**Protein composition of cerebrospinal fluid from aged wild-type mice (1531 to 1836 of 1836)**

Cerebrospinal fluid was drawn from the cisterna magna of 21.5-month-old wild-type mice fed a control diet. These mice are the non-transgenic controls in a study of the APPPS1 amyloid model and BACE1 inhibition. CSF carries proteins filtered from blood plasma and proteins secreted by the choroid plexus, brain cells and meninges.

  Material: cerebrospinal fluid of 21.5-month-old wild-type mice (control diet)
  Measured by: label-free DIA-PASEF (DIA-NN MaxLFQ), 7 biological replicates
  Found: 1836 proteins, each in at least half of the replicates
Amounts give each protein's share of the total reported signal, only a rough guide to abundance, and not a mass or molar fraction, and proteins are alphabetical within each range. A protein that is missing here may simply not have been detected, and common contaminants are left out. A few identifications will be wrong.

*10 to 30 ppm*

| symbol | description |
| --- | --- |
| Aarsd1 | Alanyl-tRNA editing protein Aarsd1 |
| Abat | 4-aminobutyrate aminotransferase, mitochondrial |
| Abce1 | ATP-binding cassette sub-family E member 1 |
| Acads | Short-chain specific acyl-CoA dehydrogenase, mitochondrial |
| Acot1/Acot2 | Acyl-coenzyme A thioesterase 1 |
| Acsm3 | Acyl-coenzyme A synthetase ACSM3, mitochondrial |
| Adam11 | Disintegrin and metalloproteinase domain-containing protein 11 |
| Adgre5 | Adhesion G protein-coupled receptor E5 |
| Adgrg1 | Adhesion G-protein coupled receptor G1 |
| Adprs | ADP-ribosylhydrolase ARH3 |
| Adss2 | Adenylosuccinate synthetase isozyme 2 |
| Ahcyl2/Ahcyl1 | Putative adenosylhomocysteinase 3 |
| Ak2 | Adenylate kinase 2, mitochondrial |
| Akr1e2 | 1,5-anhydro-D-fructose reductase |
| Akr7a2 | Aflatoxin B1 aldehyde reductase member 2 |
| Aldh3a1 | Aldehyde dehydrogenase, dimeric NADP-preferring |
| Angptl2 | Angiopoietin-related protein 2 |
| Anxa7 | Annexin A7 |
| Aox3 | Aldehyde oxidase 3 |
| Ap2a2 | AP-2 complex subunit alpha-2 |
| Ap2m1 | AP-2 complex subunit mu |
| Apex1 | DNA repair nuclease/redox regulator APEX1 |
| Apip | Methylthioribulose-1-phosphate dehydratase |
| Apob | Apolipoprotein B-100 |
| Arcn1 | Coatomer subunit delta |
| Arf6 | ADP-ribosylation factor 6 |
| Arhgap1 | Rho GTPase-activating protein 1 |
| Arhgap17 | Rho GTPase-activating protein 17 |
| Arpc5 | Actin-related protein 2/3 complex subunit 5 |
| Arsg | Arylsulfatase G |
| Atf6b | Cyclic AMP-dependent transcription factor ATF-6 beta |
| Atp1b3 | Sodium/potassium-transporting ATPase subunit beta-3 |
| Bag3 | BAG family molecular chaperone regulator 3 |
| Bcat2 | Branched-chain-amino-acid aminotransferase, mitochondrial |
| Bub3 | Mitotic checkpoint protein BUB3 |
| Ca11 | Carbonic anhydrase-related protein 11 |
| Ca13 | Carbonic anhydrase 13 |
| Calca | Calcitonin |
| Camk2d | Calcium/calmodulin-dependent protein kinase type II subunit delta |
| Capza1 | F-actin-capping protein subunit alpha-1 |
| Capza2 | F-actin-capping protein subunit alpha-2 |
| Cavin1 | Caveolae-associated protein 1 |
| Ccer2 | Coiled-coil glutamate-rich protein 2 |
| Cct4 | T-complex protein 1 subunit delta |
| Cct8 | T-complex protein 1 subunit theta |
| Cd47 | Leukocyte surface antigen CD47 |
| Cd48 | CD48 antigen |
| Cdc37 | Hsp90 co-chaperone Cdc37 |
| Cdh7 | Cadherin-7 |
| Cdv3 | Protein CDV3 |
| Chst10 | Carbohydrate sulfotransferase 10 |
| Chst12 | Carbohydrate sulfotransferase 12 |
| Cln5 | Bis(monoacylglycero)phosphate synthase CLN5 |
| Cnpy2 | Protein canopy homolog 2 |
| Cnrip1 | CB1 cannabinoid receptor-interacting protein 1 |
| Copb1 | Coatomer subunit beta |
| Creld1 | Protein disulfide isomerase Creld1 |
| Cse1l | Exportin-2 |
| Cttn | Src substrate cortactin |
| Dbnl | Drebrin-like protein |
| Ddah1 | N(G),N(G)-dimethylarginine dimethylaminohydrolase 1 |
| Dync1li1 | Cytoplasmic dynein 1 light intermediate chain 1 |
| Eef1b | Elongation factor 1-beta |
| Efcab14 | EF-hand calcium-binding domain-containing protein 14 |
| Ehd2 | EH domain-containing protein 2 |
| Eif1 | Eukaryotic translation initiation factor 1 |
| Eif1a | Eukaryotic translation initiation factor 1A |
| Eif3d | Eukaryotic translation initiation factor 3 subunit D |
| Eif3i | Eukaryotic translation initiation factor 3 subunit I |
| Emilin2 | EMILIN-2 |
| Enpp1 | Ectonucleotide pyrophosphatase/phosphodiesterase family member 1 |
| Epb41l3 | Band 4.1-like protein 3 |
| Ephx2 | Bifunctional epoxide hydrolase 2 |
| Erbb4 | Receptor tyrosine-protein kinase erbB-4 |
| Etfa | Electron transfer flavoprotein subunit alpha, mitochondrial |
| Extl1 | Exostosin-like 1 |
| Fap | Prolyl endopeptidase FAP |
| Fbxo2 | F-box only protein 2 |
| Fcgr1 | High affinity immunoglobulin gamma Fc receptor I |
| Flnc | Filamin-C |
| Fstl3 | Follistatin-related protein 3 |
| Galnt7 | N-acetylgalactosaminyltransferase 7 |
| Gart | Trifunctional purine biosynthetic protein adenosine-3 |
| Gatm | Glycine amidinotransferase, mitochondrial |
| Gba1 | Lysosomal acid glucosylceramidase |
| Gbp2 | Guanylate-binding protein 2 |
| Ggct | Gamma-glutamylcyclotransferase |
| Ghr | Growth hormone receptor |
| Gm5938 | Predicted gene 5938 |
| Gmppb | Mannose-1-phosphate guanylyltransferase catalytic subunit beta |
| Gmpr | GMP reductase 1 |
| Gnpda2 | Glucosamine-6-phosphate deaminase 2 |
| Gpnmb | Transmembrane glycoprotein NMB |
| Gsdmd | Gasdermin-D |
| Gstm7 | Glutathione S-transferase Mu 7 |
| Guk1 | Guanylate kinase |
| H6pd | GDH/6PGL endoplasmic bifunctional protein |
| Hectd1 | E3 ubiquitin-protein ligase HECTD1 |
| Hepacam | Hepatic and glial cell adhesion molecule |
| Hmgn2 | Non-histone chromosomal protein HMG-17 |
| Hmgn5 | High mobility group nucleosome-binding domain-containing protein 5 |
| Hnrnpl | Heterogeneous nuclear ribonucleoprotein L |
| Hnrnpu | Heterogeneous nuclear ribonucleoprotein U |
| Hspa12a | Heat shock 70 kDa protein 12A |
| Hspa2 | Heat shock-related 70 kDa protein 2 |
| Hspa9 | Stress-70 protein, mitochondrial |
| Hspd1 | 60 kDa heat shock protein, mitochondrial |
| Iah1 | Isoamyl acetate-hydrolyzing esterase 1 homolog |
| Igfbpl1 | Insulin-like growth factor-binding protein-like 1 |
| Ighv1-39 | Immunoglobulin heavy variable 1-39 |
| Ighv1-85 | Immunoglobulin heavy variable 1-85 |
| Ighv9-3 | Immunoglobulin heavy variable V9-3 |
| Isoc1 | Isochorismatase domain-containing protein 1 |
| Kctd12 | BTB/POZ domain-containing protein KCTD12 |
| Kyat1 | Kynurenine--oxoglutarate transaminase 1 |
| L3hypdh | Trans-L-3-hydroxyproline dehydratase |
| Lama5 | Laminin subunit alpha-5 |
| Lgals3 | Galectin-3 |
| Lgi1 | Leucine-rich glioma-inactivated protein 1 |
| Lmln | Leishmanolysin-like peptidase |
| Lsr | Lipolysis-stimulated lipoprotein receptor |
| Ly6d | Lymphocyte antigen 6D |
| Lypd6b | Ly6/PLAUR domain-containing protein 6B |
| Lypla1 | Acyl-protein thioesterase 1 |
| Man2c1 | Alpha-mannosidase 2C1 |
| Mapk1 | Mitogen-activated protein kinase 1 |
| Mapre1 | Microtubule-associated protein RP/EB family member 1 |
| Mat2a | S-adenosylmethionine synthase isoform type-2 |
| Mat2b | Methionine adenosyltransferase 2 subunit beta |
| Memo1 | Protein MEMO1 |
| Moxd1 | DBH-like monooxygenase protein 1 |
| Mstn | Growth/differentiation factor 8 |
| Myh4/Myh1 | Myosin-4 |
| Nans | N-acetylneuraminate-9-phosphate synthase |
| Nccrp1 | F-box only protein 50 |
| Ndrg1 | Protein NDRG1 |
| Necap1 | Adaptin ear-binding coat-associated protein 1 |
| Nedd4 | E3 ubiquitin-protein ligase NEDD4 |
| Neto2 | Neuropilin and tolloid-like protein 2 |
| Neu1 | Sialidase-1 |
| Nhlrc2 | NHL repeat-containing protein 2 |
| Nhlrc3 | NHL repeat-containing protein 3 |
| Nipsnap3b | Protein NipSnap homolog 3B |
| Nmt1 | Glycylpeptide N-tetradecanoyltransferase 1 |
| Npepl1 | Probable aminopeptidase NPEPL1 |
| Npm1 | Nucleophosmin |
| Oplah | 5-oxoprolinase |
| Ostf1 | Osteoclast-stimulating factor 1 |
| Oxsr1 | Serine/threonine-protein kinase OSR1 |
| P10404 | MLV-related proviral Env polyprotein |
| Pak2 | Serine/threonine-protein kinase PAK 2 |
| Pcbp1 | Poly(rC)-binding protein 1 |
| Pccb | Propionyl-CoA carboxylase beta chain, mitochondrial |
| Pcdhgb6 | Protocadherin gamma B6 |
| Pdgfra | Platelet-derived growth factor receptor alpha |
| Pdgfrb | Platelet-derived growth factor receptor beta |
| Pdgfrl | Platelet-derived growth factor receptor-like protein |
| Pf4 | Platelet factor 4 |
| Phykpl | 5-phosphohydroxy-L-lysine phospho-lyase |
| Pir | Pirin |
| Ppid | Peptidyl-prolyl cis-trans isomerase D |
| Ppp1cb | Serine/threonine-protein phosphatase PP1-beta catalytic subunit |
| Prmt1 | Protein arginine N-methyltransferase 1 |
| Psmb9 | Proteasome subunit beta type-9 |
| Psmc3 | 26S proteasome regulatory subunit 6A |
| Psmc6 | 26S proteasome regulatory subunit 10B |
| Psmd3 | 26S proteasome non-ATPase regulatory subunit 3 |
| Psmd4 | 26S proteasome non-ATPase regulatory subunit 4 |
| Pter | N-acetyltaurine hydrolase |
| Ptprt | Receptor-type tyrosine-protein phosphatase T |
| Purb | Transcriptional regulator protein Pur-beta |
| Qsox2 | Sulfhydryl oxidase 2 |
| Renbp | N-acylglucosamine 2-epimerase |
| Rpl10a | Large ribosomal subunit protein uL1 |
| Rpl18a | Large ribosomal subunit protein eL20 |
| Rpl23a | Large ribosomal subunit protein uL23 |
| Rpl24 | Large ribosomal subunit protein eL24 |
| Rpl30 | Large ribosomal subunit protein eL30 |
| Rpl32 | Large ribosomal subunit protein eL32 |
| Rpl37a | Large ribosomal subunit protein eL43 |
| Rpl38 | Large ribosomal subunit protein eL38 |
| Rps4x | Small ribosomal subunit protein eS4 |
| Rps6ka3 | Ribosomal protein S6 kinase alpha-3 |
| Scgb1b20 | ABPA7 |
| Scgb1c1 | Secretoglobin family 1C member 1 |
| Scrn2 | Secernin-2 |
| Sell | L-selectin |
| Sema4a | Semaphorin-4A |
| Septin2 | Septin-2 |
| Serbp1 | SERPINE1 mRNA-binding protein 1 |
| Serpina3g/Serpina3n | Serine protease inhibitor A3G |
| Serpinb5 | Serpin B5 |
| Setd7 | Histone-lysine N-methyltransferase SETD7 |
| Skic8 | Superkiller complex protein 8 |
| Slc25a5 | ADP/ATP translocase 2 |
| Slitrk2 | SLIT and NTRK-like protein 2 |
| Snx12 | Sorting nexin-12 |
| Sri | Sorcin |
| Ssb | Lupus La protein homolog |
| St3gal6 | Type 2 lactosamine alpha-2,3-sialyltransferase |
| Stk39 | STE20/SPS1-related proline-alanine-rich protein kinase |
| Stx1b | Syntaxin-1B |
| Suclg2 | Succinate--CoA ligase [GDP-forming] subunit beta, mitochondrial |
| Syncrip | Heterogeneous nuclear ribonucleoprotein Q |
| Thnsl2 | Threonine synthase-like 2 |
| Thsd7a | Thrombospondin type-1 domain-containing protein 7A |
| Tinagl1 | Tubulointerstitial nephritis antigen-like |
| Tjp1 | Tight junction protein 1 |
| Tm9sf3 | Transmembrane 9 superfamily member 3 |
| Tmed10 | Transmembrane emp24 domain-containing protein 10 |
| Tmeff2 | Tomoregulin-2 |
| Tmem132d | Transmembrane protein 132D |
| Tnfsf13b | Tumor necrosis factor ligand superfamily member 13B |
| Tnr | Tenascin-R |
| Tpd52l2 | Tumor protein D54 |
| Txndc12 | Thioredoxin domain-containing protein 12 |
| Ube2i | SUMO-conjugating enzyme UBC9 |
| Uchl3 | Ubiquitin carboxyl-terminal hydrolase isozyme L3 |
| Ufc1 | Ubiquitin-fold modifier-conjugating enzyme 1 |
| Uggt1 | UDP-glucose:glycoprotein glucosyltransferase 1 |
| Usp14 | Ubiquitin carboxyl-terminal hydrolase 14 |
| Vapa | Vesicle-associated membrane protein-associated protein A |
| Vcan | Versican core protein |
| Vps26a | Vacuolar protein sorting-associated protein 26A |
| Wbp2 | WW domain-binding protein 2 |
| Xpnpep1 | Xaa-Pro aminopeptidase 1 |

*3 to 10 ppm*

| symbol | protein name |
| --- | --- |
| Abhd14a | Protein ABHD14A |
| Abi1 | Abl interactor 1 |
| Acox1 | Peroxisomal acyl-coenzyme A oxidase 1 |
| Ada | Adenosine deaminase |
| Aimp1 | Aminoacyl tRNA synthase complex-interacting multifunctional protein 1 |
| Anp32e | Acidic leucine-rich nuclear phosphoprotein 32 family member E |
| Anxa4 | Annexin A4 |
| Ap3d1 | AP-3 complex subunit delta-1 |
| Asph | Aspartyl/asparaginyl beta-hydroxylase |
| Atp6v1h | V-type proton ATPase subunit H |
| Bmp3 | Bone morphogenetic protein 3 |
| Cbx3 | Chromobox protein homolog 3 |
| Cct3 | T-complex protein 1 subunit gamma |
| Cct5 | T-complex protein 1 subunit epsilon |
| Cdh20 | Cadherin-20 |
| Dab2 | Disabled homolog 2 |
| Dcps | m7GpppX diphosphatase |
| Dgcr2 | Integral membrane protein DGCR2/IDD |
| Dnaja1 | DnaJ homolog subfamily A member 1 |
| Dync1li2 | Cytoplasmic dynein 1 light intermediate chain 2 |
| Ehd1 | EH domain-containing protein 1 |
| Eif2s1 | Eukaryotic translation initiation factor 2 subunit 1 |
| Eif3b | Eukaryotic translation initiation factor 3 subunit B |
| Eloc | Elongin-C |
| Enoph1 | Enolase-phosphatase E1 |
| Esyt1 | Extended synaptotagmin-1 |
| Fam3a | Protein FAM3A |
| Fbp1 | Fructose-1,6-bisphosphatase 1 |
| Fuom | Fucose mutarotase |
| Ganc | Neutral alpha-glucosidase C |
| Ggps1 | Geranylgeranyl pyrophosphate synthase |
| Glrx | Glutaredoxin-1 |
| Glycam1 | Glycosylation-dependent cell adhesion molecule 1 |
| Gmppa | Mannose-1-phosphate guanylyltransferase regulatory subunit alpha |
| Gnai2 | Guanine nucleotide-binding protein G(i) subunit alpha-2 |
| Gpc4 | Glypican-4 |
| Gyg1 | Glycogenin-1 |
| Hmgb2 | High mobility group protein B2 |
| Hoga1 | 4-hydroxy-2-oxoglutarate aldolase, mitochondrial |
| Hpca/Ncald | Neuron-specific calcium-binding protein hippocalcin |
| Hspa13 | Heat shock 70 kDa protein 13 |
| Ighv1-42 | Immunoglobulin heavy variable V1-42 |
| Igkv3-2 | Immunoglobulin kappa variable 3-2 |
| Igkv4-57-1 | Immunoglobulin kappa variable 4-57-1 |
| Il2rg | Cytokine receptor common subunit gamma |
| Isoc2a | Isochorismatase domain-containing protein 2A |
| Klk1 | Kallikrein-1 |
| Lepr | Leptin receptor |
| Lpp | Lipoma-preferred partner homolog |
| Lrfn2 | Leucine-rich repeat and fibronectin type-III domain-containing protein 2 |
| Marcksl1 | MARCKS-related protein |
| Mgat3 | Beta-1,4-mannosyl-glycoprotein 4-beta-N-acetylglucosaminyltransferase |
| Mustn1 | Musculoskeletal embryonic nuclear protein 1 |
| Notch1 | Neurogenic locus notch homolog protein 1 |
| Nt5e | 5'-nucleotidase |
| Nudt2 | Bis(5'-nucleosyl)-tetraphosphatase [asymmetrical] |
| Oxr1 | Oxidation resistance protein 1 |
| Pacsin1 | Protein kinase C and casein kinase substrate in neurons protein 1 |
| Paox | Peroxisomal N(1)-acetyl-spermine/spermidine oxidase |
| Pcolce2 | Procollagen C-endopeptidase enhancer 2 |
| Pdha1 | Pyruvate dehydrogenase E1 component subunit alpha, somatic form, mitochondrial |
| Pdlim5 | PDZ and LIM domain protein 5 |
| Ppa2 | Inorganic pyrophosphatase 2, mitochondrial |
| Ppp1r1b | Protein phosphatase 1 regulatory subunit 1B |
| Rbbp4/Rbbp7 | Histone-binding protein RBBP4 |
| Rpl12 | Large ribosomal subunit protein uL11 |
| Rsu1 | Ras suppressor protein 1 |
| S100a16 | Protein S100-A16 |
| S100b | Protein S100-B |
| Sae1 | SUMO-activating enzyme subunit 1 |
| Sec23a | Protein transport protein Sec23A |
| Sfpq | Splicing factor, proline- and glutamine-rich |
| Snx3 | Sorting nexin-3 |
| Stab1 | Stabilin-1 |
| Stard10 | START domain-containing protein 10 |
| Tmeff1 | Tomoregulin-1 |
| Tsg101 | Tumor susceptibility gene 101 protein |
| Ubqln1 | Ubiquilin-1 |
| Zyx | Zyxin |

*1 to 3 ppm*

| gene | protein name |
| --- | --- |
| Naprt | Nicotinate phosphoribosyltransferase |